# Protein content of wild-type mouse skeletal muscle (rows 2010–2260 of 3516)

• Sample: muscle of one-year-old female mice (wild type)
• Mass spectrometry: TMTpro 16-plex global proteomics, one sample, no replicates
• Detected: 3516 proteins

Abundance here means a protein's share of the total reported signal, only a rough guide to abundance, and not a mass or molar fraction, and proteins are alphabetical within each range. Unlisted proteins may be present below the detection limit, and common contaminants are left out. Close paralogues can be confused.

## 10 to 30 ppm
ATP-binding cassette sub-family C member 2 (Abcc2); ATP-binding cassette sub-family C member 3 (Abcc3); Lysophosphatidylserine lipase ABHD12 (Abhd12); Acetyl-CoA carboxylase 2 (Acacb); Acetyl-coenzyme A thioesterase (Acot12); Acyl-coenzyme A thioesterase 3 (Acot3); Peroxisomal succinyl-coenzyme A thioesterase (Acot4); Acyl-coenzyme A thioesterase 8 (Acot8).
Acyl-coenzyme A synthetase ACSM3, mitochondrial (Acsm3); Actin-related protein 3B (Actr3b); Disintegrin and metalloproteinase domain-containing protein 10 (Adam10); Adhesion G protein-coupled receptor E5 (Adgre5); ADP-ribosylhydrolase ARH3 (Adprs); Delta-1-pyrroline-5-carboxylate synthase (Aldh18a1); Retinal dehydrogenase 2 (Aldh1a2); Polyunsaturated fatty acid lipoxygenase ALOX15 (Alox15).
Rho guanine nucleotide exchange factor 2 (Arhgef2); Rho guanine nucleotide exchange factor 6 (Arhgef6); ADP-ribosylation factor-like protein 2 (Arl2); Splicing regulator ARVCF (Arvcf); Cysteine protease ATG4B (Atg4b); Endoplasmic reticulum transmembrane helix translocase (Atp13a1); BAG family molecular chaperone regulator 1 (Bag1); B-cell receptor-associated protein 29 (Bcap29).
Bcl-2-like protein 1 (Bcl2l1); Complement C1q subcomponent subunit B (C1qb); Voltage-dependent calcium channel subunit alpha-2/delta-2 (Cacna2d2); Multifunctional protein CAD (Cad); Caveolae-associated protein 3 (Cavin3); Coiled-coil and C2 domain-containing protein 1B (Cc2d1b); Coiled-coil domain-containing protein 22 (Ccdc22); CD5 antigen-like (Cd5l).
Centrosomal protein of 170 kDa protein B (Cep170b); Mitochondrial intermembrane space import and assembly protein 40 (Chchd4); Anamorsin (Ciapin1); ATP-dependent clpX-like chaperone, mitochondrial (Clpx); Collagen alpha-2(V) chain (Col5a2); Quinone oxidoreductase-like protein 1 (Cryzl1); Casein kinase I isoform delta (Csnk1d); Casein kinase II subunit beta (Csnk2b).
Cleavage stimulation factor subunit 3 (Cstf3); CTP synthase 1 (Ctps1); Cathepsin F (Ctsf); Copper homeostasis protein cutC homolog (Cutc); Cytoglobin (Cygb); Cytochrome P450 2S1 (Cyp2s1); Cytohesin-1 (Cyth1); DDB1- and CUL4-associated factor 7 (Dcaf7).
DDRGK domain-containing protein 1 (Ddrgk1); ATP-dependent RNA helicase DDX39A (Ddx39a); DENN domain-containing protein 4C (Dennd4c); Deoxyguanosine kinase, mitochondrial (Dguok); DnaJ homolog subfamily B member 1 (Dnajb1); DnaJ homolog subfamily B member 11 (Dnajb11); Dedicator of cytokinesis protein 10 (Dock10); Desmoglein-2 (Dsg2).
Dynein light chain roadblock-type 1 (Dynlrb1); Selenocysteine-specific elongation factor (Eefsec); Engulfment and cell motility protein 1 (Elmo1); ER membrane protein complex subunit 2 (Emc2); Endoplasmic reticulum membrane protein complex subunit 7 (Emc7); Ectonucleoside triphosphate diphosphohydrolase 1 (Entpd1); Band 4.1-like protein 5 (Epb41l5); Endoplasmic reticulum-Golgi intermediate compartment protein 1 (Ergic1).
Erlin-1 (Erlin1); ERO1-like protein alpha (Ero1a); Endothelial cell-selective adhesion molecule (Esam); Exocyst complex component 3 (Exoc3); Exocyst complex component 4 (Exoc4); FAS-associated factor 2 (Faf2); Fibulin-1 (Fbln1); F-BAR domain only protein 2 (Fcho2).
Adrenodoxin, mitochondrial (Fdx1); NADPH:adrenodoxin oxidoreductase, mitochondrial (Fdxr); Peptidyl-prolyl cis-trans isomerase FKBP5 (Fkbp5); Peptidyl-prolyl cis-trans isomerase FKBP8 (Fkbp8); Formin-binding protein 1 (Fnbp1); Forkhead box protein K1 (Foxk1); Alpha-ketoglutarate-dependent dioxygenase FTO (Fto); Glucokinase regulatory protein (Gckr).
Ribosome-releasing factor 2, mitochondrial (Gfm2); GRB10-interacting GYF protein 2 (Gigyf2); ARF GTPase-activating protein GIT1 (Git1); Guanine nucleotide-binding protein G(I)/G(S)/G(O) subunit gamma-13 (Gng13); Golgin subfamily A member 4 (Golga4); GRIP1-associated protein 1 (Gripap1); Guanylate kinase (Guk1); Histone H1.1 (H1-1).
H-2 class I histocompatibility antigen, D-B alpha chain (H2-D1); Protein deacetylase HDAC6 (Hdac6); E3 ubiquitin-protein ligase HECTD3 (Hectd3); Probable E3 ubiquitin-protein ligase HERC4 (Herc4); Huntingtin-interacting protein 1 (Hip1); Hydroxymethylglutaryl-CoA synthase, cytoplasmic (Hmgcs1); Huntingtin (Htt); Huntingtin-interacting protein K (Hypk).
Iron-sulfur cluster assembly 2 homolog, mitochondrial (Isca2); Inositol-trisphosphate 3-kinase A (Itpka); Intersectin-1 (Itsn1); Kelch repeat and BTB domain-containing protein 11 (Kbtbd11); Alpha-ketoglutarate dehydrogenase component 4 (Kgd4); Lysosome-associated membrane glycoprotein 2 (Lamp2); La-related protein 1 (Larp1); Probable leucine--tRNA ligase, mitochondrial (Lars2).
LIM domain-containing protein 1 (Limd1); G-protein coupled receptor-associated protein LMBRD2 (Lmbrd2); Volume-regulated anion channel subunit LRRC8A (Lrrc8a); Lanosterol synthase (Lss); Mitogen-activated protein kinase kinase kinase 20 (Map3k20); Mitogen-activated protein kinase 3 (Mapk3); Mitogen-activated protein kinase 9 (Mapk9); MAP/microtubule affinity-regulating kinase 3 (Mark3).
Methyl-CpG-binding protein 2 (Mecp2); Lactadherin (Mfge8); Melanoma inhibitory activity protein 2 (Mia2); Migration and invasion enhancer 1 (Mien1); Target of rapamycin complex subunit LST8 (Mlst8); MOB-like protein phocein (Mob4); Large ribosomal subunit protein uL24m (Mrpl24); Large ribosomal subunit protein mL39 (Mrpl39).
Small ribosomal subunit protein mS26 (Mrps26); Small ribosomal subunit protein bS1m (Mrps28); NADH-ubiquinone oxidoreductase chain 2 (mt-Nd2); Metastasis-associated protein MTA1 (Mta1); Exosome RNA helicase MTR4 (Mtrex); Metaxin-2 (Mtx2); Matrix-remodeling-associated protein 7 (Mxra7); MYG1 exonuclease (Myg1).
Myogenesis-regulating glycosidase (Myorg); Myocardial zonula adherens protein (Myzap); N-alpha-acetyltransferase 50 (Naa50); N-acetylglutamate synthase, mitochondrial (Nags); N-acylneuraminate-9-phosphatase (Nanp); Arylamine N-acetyltransferase 2 (Nat2); Nuclear cap-binding protein subunit 1 (Ncbp1); Neutrophil cytosol factor 4 (Ncf4).
Nicastrin (Ncstn); Nuclear distribution protein nudE-like 1 (Ndel1); Na(+)/H(+) exchange regulatory cofactor NHE-RF2 (Nherf2); NmrA-like family domain-containing protein 1 (Nmral1); Nucleolar protein 3 (Nol3); Nuclear receptor-binding protein (Nrbp1); RNA cytosine C(5)-methyltransferase NSUN2 (Nsun2); Nucleobindin-2 (Nucb2).
Nuclear pore complex protein Nup155 (Nup155); Nuclear pore complex protein Nup160 (Nup160); Nuclear pore complex protein Nup214 (Nup214); Nuclear transport factor 2 (Nutf2); Protein O-GlcNAcase (Oga); Optic atrophy 3 protein homolog (Opa3); Oxysterol-binding protein-related protein 1 (Osbpl1a); Ig kappa chain V-II region 26-10 (P01631).
Polyadenylate-binding protein-interacting protein 1 (Paip1); Probable proline--tRNA ligase, mitochondrial (Pars2); Purkinje cell protein 4-like protein 1 (Pcp4l1); Phosphatidylcholine transfer protein (Pctp); Programmed cell death protein 6 (Pdcd6); [Pyruvate dehydrogenase (acetyl-transferring)] kinase isozyme 3, mitochondrial (Pdk3); Sister chromatid cohesion protein PDS5 homolog A (Pds5a); Sister chromatid cohesion protein PDS5 homolog B (Pds5b).
Peflin (Pef1); Peroxisomal membrane protein PEX14 (Pex14); Peroxisomal targeting signal 1 receptor (Pex5); Membrane-associated progesterone receptor component 2 (Pgrmc2); Phosphoinositide 3-kinase regulatory subunit 4 (Pik3r4); Serine/threonine-protein kinase N2 (Pkn2); PI-PLC X domain-containing protein 3 (Plcxd3); Bifunctional polynucleotide phosphatase/kinase (Pnkp).
Protein O-glucosyltransferase 1 (Poglut1); Liprin-beta-1 (Ppfibp1); Peptidyl-prolyl cis-trans isomerase H (Ppih); Peptidyl-prolyl cis-trans isomerase-like 1 (Ppil1); Inositol hexakisphosphate and diphosphoinositol-pentakisphosphate kinase 1 (Ppip5k1); PRA1 family protein 2 (Praf2); Phosphoribosyl pyrophosphate synthase-associated protein 1 (Prpsap1); Proteasome subunit beta type-10 (Psmb10).
Prostaglandin reductase 1 (Ptgr1); Receptor-type tyrosine-protein phosphatase eta (Ptprj); Uncharacterized protein C1orf50 homolog (Q5EBG8); Uncharacterized protein C1orf198 homolog (Q8C3W1); UPF0729 protein C18orf32 homolog (Q91WE4); UPF0690 protein C1orf52 homolog (Q9CWU4); Rab11 family-interacting protein 5 (Rab11fip5); Rab-3A-interacting protein (Rab3ip).
Ral GTPase-activating protein subunit beta (Ralgapb); Probable arginine--tRNA ligase, mitochondrial (Rars2); All-trans-retinol 13,14-reductase (Retsat); E3 ubiquitin-protein ligase RNF213 (Rnf213); Ribose-5-phosphate isomerase (Rpia); Large ribosomal subunit protein eL14 (Rpl14); Large ribosomal subunit protein eL22 (Rpl22); Ras-related protein R-Ras2 (Rras2).
Lysosome membrane protein 2 (Scarb2); SEC23-interacting protein (Sec23ip); Selenide, water dikinase 2 (Sephs2); Splicing factor 3A subunit 3 (Sf3a3); SH3 domain-binding glutamic acid-rich-like protein 2 (Sh3bgrl2); SH3 domain-binding protein 1 (Sh3bp1); Signal-induced proliferation-associated 1-like protein 1 (Sipa1l1); Superkiller complex protein 8 (Skic8).
Mitochondrial outer membrane protein SLC25A46 (Slc25a46); Sodium/hydrogen exchanger 1 (Slc9a1); SAFB-like transcription modulator (Sltm); U2 small nuclear ribonucleoprotein A' (Snrpa1); Beta-1-syntrophin (Sntb1); Serine protease inhibitor Kazal-type 1 (Spink1); Serine racemase (Srr); Serine/arginine-rich splicing factor 5 (Srsf5).
Single-stranded DNA-binding protein, mitochondrial (Ssbp1); STE20/SPS1-related proline-alanine-rich protein kinase (Stk39); Dolichyl-diphosphooligosaccharide--protein glycosyltransferase subunit STT3B (Stt3b); ATP-dependent RNA helicase SUPV3L1, mitochondrial (Supv3l1); Symplekin (Sympk); Antigen peptide transporter 2 (Tap2); Transmembrane anterior posterior transformation protein 1 (Tapt1); TBC1 domain family member 10B (Tbc1d10b).
TBC1 domain family member 15 (Tbc1d15); Transforming growth factor beta-1-induced transcript 1 protein (Tgfb1i1); Trans-Golgi network integral membrane protein 1 (Tgoln1); Bax inhibitor 1 (Tmbim6); Transmembrane protein 11, mitochondrial (Tmem11); Transmembrane protein 205 (Tmem205); Transmembrane protein 33 (Tmem33); Thioredoxin-related transmembrane protein 2 (Tmx2).
Protein disulfide-isomerase TMX3 (Tmx3); Torsin-1B (Tor1b); Thiamine pyrophosphokinase 1 (Tpk1); Tripeptidyl-peptidase 1 (Tpp1); Trafficking protein particle complex subunit 2-like protein (Trappc2l); E3 ubiquitin/ISG15 ligase TRIM25 (Trim25); Hamartin (Tsc1); Uveal autoantigen with coiled-coil domains and ankyrin repeats (Uaca).
SUMO-conjugating enzyme UBC9 (Ube2i); Ubiquitin conjugation factor E4 A (Ube4a); Ubiquitin-like domain-containing CTD phosphatase 1 (Ublcp1); Ubiquilin-1 (Ubqln1); Ubiquitin-fold modifier-conjugating enzyme 1 (Ufc1); E3 UFM1-protein ligase 1 (Ufl1); Protein unc-45 homolog A (Unc45a); Ubiquitin carboxyl-terminal hydrolase 10 (Usp10).
Vacuole membrane protein 1 (Vmp1); Intermembrane lipid transfer protein VPS13A (Vps13a); Vacuolar protein sorting-associated protein 18 homolog (Vps18); Vacuolar protein sorting-associated protein 26B (Vps26b); Vacuolar protein-sorting-associated protein 36 (Vps36); Vacuolar protein sorting-associated protein 37C (Vps37c); Synaptobrevin homolog YKT6 (Ykt6); Protein archease (Zbtb8os).
Zinc finger CCCH domain-containing protein 13 (Zc3h13); Zinc finger CCCH-type antiviral protein 1 (Zc3hav1); Outer kinetochore KNL1 complex subunit ZWINT (Zwint).